# Proteome after 24 h quizartinib in mouse Ba/F3 cells with juxtamembrane FLT3-ITD (rows 1–288 of 577)

These mouse Ba/F3 cells depend on FLT3 with an internal tandem duplication in the juxtamembrane domain. This form of the mutant is sensitive to FLT3 inhibitors. The cells were exposed to 20 nM quizartinib, a selective FLT3 inhibitor, for 24 hours and compared with untreated cells.

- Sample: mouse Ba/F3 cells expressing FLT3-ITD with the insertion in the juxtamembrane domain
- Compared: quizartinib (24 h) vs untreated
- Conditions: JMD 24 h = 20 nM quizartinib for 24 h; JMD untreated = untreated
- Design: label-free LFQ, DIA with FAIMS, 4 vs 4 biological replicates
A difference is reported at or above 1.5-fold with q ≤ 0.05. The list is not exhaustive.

Of 4374 proteins compared, 266 were higher and 311 lower in “JMD 24 h” than in “JMD untreated”.

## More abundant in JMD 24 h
Pdcd4 (Programmed cell death protein 4): 4.4x; Ngp (Neutrophilic granule protein): 3.8x; Tmt1a (Methyltransferase like 7A1): 3.8x; Abhd4 ((Lyso)-N-acylphosphatidylethanolamine lipase): 3.5x; Syne1 (Nesprin-1): 3.3x; Cyp11a1 (Cholesterol side-chain cleavage enzyme, mitochondrial): 3.3x; Mt-Cyb (Cytochrome b): 2.9x; Plin2 (Perilipin-2): 2.8x; Ganc (Neutral alpha-glucosidase C): 2.8x; Cpt1a (Carnitine O-palmitoyltransferase 1, liver isoform): 2.8x; Acad10 (Acyl-CoA dehydrogenase family member 10): 2.7x; Iap (IgE-binding protein): 2.6x; Gnpda1 (Glucosamine-6-phosphate deaminase 1): 2.6x; Rab32 (Ras-related protein Rab-32): 2.5x; Mt2 (Metallothionein-2): 2.5x; Rdh12 (Retinol dehydrogenase 12): 2.5x; Runx1 (Runt-related transcription factor 1): 2.5x; Gpx1 (Glutathione peroxidase 1): 2.5x; Hexb (Beta-hexosaminidase subunit beta): 2.4x; Uqcc3 (Ubiquinol-cytochrome-c reductase complex assembly factor 3): 2.4x; Dguok (Deoxyguanosine kinase, mitochondrial): 2.4x; Pld3 (5'-3' exonuclease PLD3): 2.3x; Itga4 (Integrin alpha-4): 2.3x; Inpp5d (Phosphatidylinositol 3,4,5-trisphosphate 5-phosphatase 1): 2.3x; Chst12 (Carbohydrate sulfotransferase 12): 2.3x; Csgalnact2 (Chondroitin sulfate N-acetylgalactosaminyltransferase 2): 2.3x; Calcoco1 (Calcium-binding and coiled-coil domain-containing protein 1): 2.2x; Cdkn1b (Cyclin-dependent kinase inhibitor 1B): 2.2x.
Acot13 (Acyl-coenzyme A thioesterase 13): 2.2x; Creg1 (Protein CREG1): 2.2x; Gda (Guanine deaminase): 2.2x; Mtco2 (Cytochrome c oxidase subunit 2): 2.2x; Vrk3 (Serine/threonine-protein kinase VRK3): 2.2x; Aldh6a1 (Methylmalonate-semialdehyde/malonate-semialdehyde dehydrogenase [acylating], mitochondrial): 2.2x; Hdac8 (Histone deacetylase 8): 2.2x; Csf2rb2 (Interleukin-3 receptor class 2 subunit beta): 2.2x; Ntaq1 (Protein N-terminal glutamine amidohydrolase): 2.1x; Dffb (DNA fragmentation factor subunit beta): 2.1x; Acss2 (Acetyl-coenzyme A synthetase, cytoplasmic): 2.1x; Pyroxd2 (Pyridine nucleotide-disulfide oxidoreductase domain-containing protein 2): 2.1x; Hsd17b11 (Estradiol 17-beta-dehydrogenase 11): 2.1x; Mtnd5 (NADH-ubiquinone oxidoreductase chain 5): 2.1x; Pef1 (Peflin): 2.1x; Auh (Methylglutaconyl-CoA hydratase, mitochondrial): 2.1x; Ftl1 (Ferritin light chain 1): 2.1x; Tgoln2 (Trans-Golgi network integral membrane protein 2): 2.1x; Ppm1h (Protein phosphatase 1H): 2x; Muc13 (Mucin-13): 2x; Mcee (Methylmalonyl-CoA epimerase, mitochondrial): 2x; Nagk (N-acetyl-D-glucosamine kinase): 2x; Bak1 (Bcl-2 homologous antagonist/killer): 2x; Pcyt1a (Choline-phosphate cytidylyltransferase A): 2x; Scin (Scinderin): 2x; Plin3 (Perilipin-3): 2x; Asah1 (Acid ceramidase): 2x; Nnt (NAD(P) transhydrogenase, mitochondrial): 2x.
Arsb (Arylsulfatase B): 2x; H1-0 (Histone H1.0): 2x; Fcgr2 (Low affinity immunoglobulin gamma Fc region receptor II): 2x; Akr1b10 (aldose reductase): 2x; Plek (Pleckstrin): 2x; Inpp5k (Inositol polyphosphate 5-phosphatase K): 2x; Casp1 (Caspase-1): 2x; Mpp1 (55 kDa erythrocyte membrane protein): 2x; Sfxn3 (Sideroflexin-3): 1.9x; Glb1 (Beta-galactosidase): 1.9x; Ncstn (Nicastrin): 1.9x; Eeig2 (EEIG family member 2): 1.9x; Nadk2 (NAD kinase 2, mitochondrial): 1.9x; Acad8 (Isobutyryl-CoA dehydrogenase, mitochondrial): 1.9x; Pccb (Propionyl-CoA carboxylase beta chain, mitochondrial): 1.9x; Hacl1 (2-hydroxyacyl-CoA lyase 1): 1.9x; Fuca1 (Tissue alpha-L-fucosidase): 1.9x; Decr1 (2,4-dienoyl-CoA reductase [(3E)-enoyl-CoA-producing], mitochondrial): 1.9x; Lamp2 (Lysosome-associated membrane glycoprotein 2): 1.9x; Slc44a2 (Choline transporter-like protein 2): 1.9x; Sp110 (Sp110 nuclear body protein): 1.9x; Pon3 (Serum paraoxonase/lactonase 3): 1.9x; Sdr39u1 (Epimerase family protein SDR39U1): 1.9x; S100a13 (Protein S100-A13): 1.9x; Acot9/Acot10 (Acyl-coenzyme A thioesterase 9, mitochondrial): 1.9x; Idua (Alpha-L-iduronidase): 1.9x; Fgd3 (FYVE, RhoGEF and PH domain-containing protein 3): 1.9x; Ppt1 (Palmitoyl-protein thioesterase 1): 1.9x.
Man2b1 (Lysosomal alpha-mannosidase): 1.9x; Adss1 (Adenylosuccinate synthetase isozyme 1): 1.9x; Dok3 (Docking protein 3): 1.8x; Acot2 (Acyl-coenzyme A thioesterase 2, mitochondrial): 1.8x; Uhrf2 (E3 ubiquitin-protein ligase UHRF2): 1.8x; Tbxas1 (Thromboxane-A synthase): 1.8x; Hexa (Beta-hexosaminidase subunit alpha): 1.8x; Irak3 (Interleukin-1 receptor-associated kinase 3): 1.8x; Maip1 (m-AAA protease-interacting protein 1, mitochondrial): 1.8x; Rnasel (2-5A-dependent ribonuclease): 1.8x; Nin (Ninein): 1.8x; Echs1 (Enoyl-CoA hydratase, mitochondrial): 1.8x; Vwa5a (von Willebrand factor A domain-containing protein 5A): 1.8x; Gla (Alpha-galactosidase A): 1.8x; Niban1 (Protein Niban 1): 1.8x; Ptgr2 (Prostaglandin reductase 2): 1.8x; Anxa4 (Annexin A4): 1.8x; Gnpda2 (Glucosamine-6-phosphate deaminase 2): 1.8x; Arsa (Arylsulfatase A): 1.8x; Pde3b (cGMP-inhibited 3',5'-cyclic phosphodiesterase 3B): 1.8x; Rab38 (Ras-related protein Rab-38): 1.8x; Grn (Progranulin): 1.8x; Ptprj (Receptor-type tyrosine-protein phosphatase eta): 1.8x; Cebpe (CCAAT/enhancer-binding protein epsilon): 1.8x; Hscb (Iron-sulfur cluster co-chaperone protein HscB): 1.8x; Bax (Apoptosis regulator BAX): 1.8x; Gns (N-acetylglucosamine-6-sulfatase): 1.7x; Acsf2 (Medium-chain acyl-CoA ligase ACSF2, mitochondrial): 1.7x.
Hp1bp3 (Heterochromatin protein 1-binding protein 3): 1.7x; Crat (Carnitine O-acetyltransferase): 1.7x; Sdsl (Serine dehydratase-like): 1.7x; Gimap1 (GTPase IMAP family member 1): 1.7x; Dglucy (D-glutamate cyclase, mitochondrial): 1.7x; Acot11 (Acyl-coenzyme A thioesterase 11): 1.7x; Macrod1 (ADP-ribose glycohydrolase MACROD1): 1.7x; Hsdl1 (Inactive hydroxysteroid dehydrogenase-like protein 1): 1.7x; Iqgap2 (Ras GTPase-activating-like protein IQGAP2): 1.7x; Sri (Sorcin): 1.7x; Ctsa (Lysosomal protective protein): 1.7x; Mccc1 (Methylcrotonoyl-CoA carboxylase subunit alpha, mitochondrial): 1.7x; Clec2d (C-type lectin domain family 2 member D): 1.7x; Tprg1l (Tumor protein p63-regulated gene 1-like protein): 1.7x; Gaa (Lysosomal alpha-glucosidase): 1.7x; Palm (Paralemmin-1): 1.7x; Cox5a (Cytochrome c oxidase subunit 5A, mitochondrial): 1.7x; Pcyox1l (Prenylcysteine oxidase 1-like): 1.7x; L2hgdh (L-2-hydroxyglutarate dehydrogenase, mitochondrial): 1.7x; Tap2 (Antigen peptide transporter 2): 1.7x; Tapbp (Tapasin): 1.7x; Gse1 (Genetic suppressor element 1): 1.7x; Pafah2 (Platelet-activating factor acetylhydrolase 2, cytoplasmic): 1.7x; Apaf1 (Apoptotic protease-activating factor 1): 1.7x; Chid1 (Chitinase domain-containing protein 1): 1.7x; Cd63 (CD63 antigen): 1.7x.

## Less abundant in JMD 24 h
Kpna2 (Importin subunit alpha-1): 23x; Abracl (Costars family protein ABRACL): 9.9x; Scd2 (Stearoyl-CoA desaturase 2): 9.3x; Tpx2 (Targeting protein for Xklp2): 8.9x; Uhrf1 (E3 ubiquitin-protein ligase UHRF1): 8.4x; Igfbp4 (Insulin-like growth factor-binding protein 4): 8.3x; Hmgcs1 (Hydroxymethylglutaryl-CoA synthase, cytoplasmic): 6x; Cfp (Properdin): 5.6x; Anln (Anillin): 5.3x; Ube2s (Ubiquitin-conjugating enzyme E2 S): 4.9x; Far1 (Fatty acyl-CoA reductase 1): 4.4x; Pcm1 (Pericentriolar material 1 protein): 4.3x; Ankrd52 (Serine/threonine-protein phosphatase 6 regulatory ankyrin repeat subunit C): 4.2x; Eif1ad (Probable RNA-binding protein EIF1AD): 4.2x; Plk1 (Serine/threonine-protein kinase PLK1): 4.1x; Dohh (Deoxyhypusine hydroxylase): 3.8x; Ccna2 (Cyclin-A2): 3.7x; Kif22 (Kinesin-like protein KIF22): 3.6x; Rnf10 (E3 ubiquitin-protein ligase RNF10): 3.5x; Cdk4 (Cyclin-dependent kinase 4): 3.5x; Kif11 (Kinesin-like protein KIF11): 3.5x; Chek1 (Serine/threonine-protein kinase Chk1): 3.4x.
Ncor2 (Nuclear receptor corepressor 2): 3.4x; Fads2 (Acyl-CoA 6-desaturase): 3.3x; Rnf181 (E3 ubiquitin-protein ligase RNF181): 3.3x; Hip1 (Huntingtin-interacting protein 1): 3.2x; Espl1 (Separin): 3.2x; Kntc1 (Kinetochore-associated protein 1): 3.1x; Diaph3 (Protein diaphanous homolog 3): 3.1x; Top2a (DNA topoisomerase 2-alpha): 3x; Stk17b (Serine/threonine-protein kinase 17B): 3x; Hells (Lymphocyte-specific helicase): 3x; Ube2c (Ubiquitin-conjugating enzyme E2 C): 3x; Ltv1 (Protein LTV1 homolog): 2.9x; Larp4 (La-related protein 4): 2.8x; Mcrip2 (MAPK regulated corepressor interacting protein 2): 2.8x; Pomp (Proteasome maturation protein): 2.8x; Kif15 (Kinesin-like protein KIF15): 2.8x; Ccnb2 (G2/mitotic-specific cyclin-B2): 2.8x; Dut (Deoxyuridine 5'-triphosphate nucleotidohydrolase): 2.7x; Pja2 (E3 ubiquitin-protein ligase Praja-2): 2.7x; Incenp (Inner centromere protein): 2.7x; Emilin2 (EMILIN-2): 2.7x; Rbl1 (Retinoblastoma-like protein 1): 2.7x.
Ubr2 (E3 ubiquitin-protein ligase UBR2): 2.7x; Nufip2 (FMR1-interacting protein NUFIP2): 2.7x; Fpgs (Folylpolyglutamate synthase, mitochondrial): 2.7x; Txndc9 (Thioredoxin domain-containing protein 9): 2.6x; Pole (DNA polymerase epsilon catalytic subunit A): 2.6x; Rrm1 (Ribonucleoside-diphosphate reductase large subunit): 2.6x; Aurkb (Aurora kinase B): 2.6x; Zfp36l2 (mRNA decay activator protein ZFP36L2): 2.5x; Abce1 (ATP-binding cassette sub-family E member 1): 2.5x; Minpp1 (Multiple inositol polyphosphate phosphatase 1): 2.5x; Tfrc (Transferrin receptor protein 1): 2.5x; Ddx56 (Probable ATP-dependent RNA helicase DDX56): 2.5x; Atg2b (Autophagy-related protein 2 homolog B): 2.5x; Caprin1 (Caprin-1): 2.4x; Ak6 (Adenylate kinase isoenzyme 6): 2.4x; Ezh2 (Histone-lysine N-methyltransferase EZH2): 2.4x; Knstrn (Small kinetochore-associated protein): 2.4x; Rrp1 (Ribosomal RNA processing protein 1 homolog A): 2.4x; Sapcd2 (Suppressor APC domain-containing protein 2): 2.4x; Csde1 (Cold shock domain-containing protein E1): 2.4x; Nuf2 (Kinetochore protein Nuf2): 2.4x; Fbxo21 (F-box only protein 21): 2.4x.
Cit (Citron Rho-interacting kinase): 2.4x; Atad2 (ATPase family AAA domain-containing protein 2): 2.3x; Cluh (Clustered mitochondria protein homolog): 2.3x; Rasal3 (RAS protein activator like-3): 2.3x; Dhx33 (ATP-dependent RNA helicase DHX33): 2.3x; Dhps (Deoxyhypusine synthase): 2.3x; Ddx24 (ATP-dependent RNA helicase DDX24): 2.3x; Cyp51a1 (Lanosterol 14-alpha demethylase): 2.3x; Zmym1 (Zinc finger, MYM domain containing 1): 2.2x; Ect2 (Protein ECT2): 2.2x; Ckap5 (Cytoskeleton-associated protein 5): 2.2x; Cdc123 (Translation initiation factor eIF2 assembly protein): 2.2x; Ddx49 (Probable ATP-dependent RNA helicase DDX49): 2.2x; Nfx1 (Transcriptional repressor NF-X1): 2.2x; Ccdc137 (Coiled-coil domain-containing protein 137): 2.1x; Birc5 (Baculoviral IAP repeat-containing protein 5): 2.1x; Psmd7 (26S proteasome non-ATPase regulatory subunit 7): 2.1x; Rhox5 (Homeobox protein Rhox5): 2.1x; Kif2c (Kinesin-like protein KIF2C): 2.1x; Pbk (Lymphokine-activated killer T-cell-originated protein kinase): 2.1x; Clip1 (CAP-Gly domain-containing linker protein 1): 2.1x; Elovl1 (Very long chain fatty acid elongase 1): 2.1x.
G3bp2 (Ras GTPase-activating protein-binding protein 2): 2.1x; Agl (Glycogen debranching enzyme): 2.1x; Tipin (TIMELESS-interacting protein): 2.1x; Acaca (Acetyl-CoA carboxylase 1): 2.1x; St3gal2 (CMP-N-acetylneuraminate-beta-galactosamide-alpha-2,3-sialyltransferase 2): 2x; Dnmt1 (DNA (cytosine-5)-methyltransferase 1): 2x; Metap2 (Methionine aminopeptidase 2): 2x; Ehd2 (EH domain-containing protein 2): 2x; Txlna (Alpha-taxilin): 2x; Ddx5 (Probable ATP-dependent RNA helicase DDX5): 2x; Kdm5b (Lysine-specific demethylase 5B): 2x; Nudc (Nuclear migration protein nudC): 2x; Tcf25 (Ribosome quality control complex subunit TCF25): 2x; Enah (Protein enabled homolog): 2x; Cip2a (Protein CIP2A): 2x; Ankrd17 (Ankyrin repeat domain-containing protein 17): 2x; Nob1 (RNA-binding protein NOB1): 2x; Ltn1 (E3 ubiquitin-protein ligase listerin): 2x; Topbp1 (DNA topoisomerase 2-binding protein 1): 2x; Eif4g1 (Eukaryotic translation initiation factor 4 gamma 1): 2x; Eif4h (Eukaryotic translation initiation factor 4H): 2x; Lsm14b (Protein LSM14 homolog B): 2x.
Ckap2 (Cytoskeleton-associated protein 2): 1.9x; Ubap2 (Ubiquitin-associated protein 2): 1.9x; Golim4 (Golgi integral membrane protein 4): 1.9x; Atp6ap1 (V-type proton ATPase subunit S1): 1.9x; Ppfibp1 (Liprin-beta-1): 1.9x; Tut1 (Speckle targeted PIP5K1A-regulated poly(A) polymerase): 1.9x; Ybx3 (Y-box-binding protein 3): 1.9x; Txndc5 (Thioredoxin domain-containing protein 5): 1.9x; Ythdf2 (YTH domain-containing family protein 2): 1.9x; Edf1 (Endothelial differentiation-related factor 1): 1.9x; Arpc3 (Actin-related protein 2/3 complex subunit 3): 1.9x; Ncdn (Neurochondrin): 1.9x; Mgat2 (Alpha-1,6-mannosyl-glycoprotein 2-beta-N-acetylglucosaminyltransferase): 1.9x; Tyms (Thymidylate synthase): 1.9x; Wdhd1 (WD repeat and HMG-box DNA-binding protein 1): 1.9x; Spats2 (Spermatogenesis-associated serine-rich protein 2): 1.9x; Mrpl40 (Large ribosomal subunit protein mL40): 1.8x; Hdlbp (Vigilin): 1.8x; Herc2 (E3 ubiquitin-protein ligase HERC2): 1.8x; Dnaja1 (DnaJ homolog subfamily A member 1): 1.8x; Gsk3b (Glycogen synthase kinase-3 beta): 1.8x; Slc19a1 (Reduced folate transporter): 1.8x.
Klhdc4 (Kelch domain-containing protein 4): 1.8x; Kif23 (Kinesin-like protein KIF23): 1.8x; Hectd1 (E3 ubiquitin-protein ligase HECTD1): 1.8x; Blm (RecQ-like DNA helicase BLM): 1.8x; Nusap1 (Nucleolar and spindle-associated protein 1): 1.8x; Bicd2 (Protein bicaudal D homolog 2): 1.8x.

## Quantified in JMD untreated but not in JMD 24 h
Spp1 (Osteopontin): 4/4 replicates; Tmem109 (Voltage-gated monoatomic cation channel TMEM109): 4/4 replicates; Sdf4 (45 kDa calcium-binding protein): 4/4 replicates; Arf4 (ADP-ribosylation factor 4): 4/4 replicates; Riok2 (Serine/threonine-protein kinase RIO2): 4/4 replicates; Bub1b (Mitotic checkpoint serine/threonine-protein kinase BUB1 beta): 4/4 replicates; Ivns1abp (Influenza virus NS1A-binding protein homolog): 4/4 replicates; Acbd6 (Acyl-CoA-binding domain-containing protein 6): 4/4 replicates; Chtop (Chromatin target of PRMT1 protein): 4/4 replicates; Gemin6 (Gem-associated protein 6): 4/4 replicates; Fam111a (Serine protease FAM111A): 4/4 replicates; Ccnb1 (G2/mitotic-specific cyclin-B1): 4/4 replicates.

Proteins of mitosis and DNA replication (Plk1, cyclin A2, Tpx2, Kif11, Uhrf1, Chk1, separase) fall, and cyclin B1 was detected only in untreated cells. The CDK inhibitor p27 (Cdkn1b) rises 2.2-fold, pointing to cell-cycle arrest. Many changes will therefore reflect fewer dividing cells. Sterol and fatty acid synthesis enzymes (Hmgcs1, Scd2, Fads2, Msmo1) also drop.